Sus scrofa XP_003132080.1, fatty aldehyde dehydrogenase isoform X2

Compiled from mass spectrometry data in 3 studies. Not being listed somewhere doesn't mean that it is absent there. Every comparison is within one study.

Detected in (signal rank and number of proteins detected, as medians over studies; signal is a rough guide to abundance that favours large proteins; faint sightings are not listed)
- heart; rank 360 of 1300 (2 studies, 280 to 440)
- muscle satellite cells; rank 730 of 2700 (1 study)
- skeletal muscle (upper arm); rank 780 of 1600 (1 study)
- skeletal muscle (thigh); rank 820 of 1700 (1 study)
- skeletal muscle; rank 960 of 1800 (2 studies, 810 to 1100)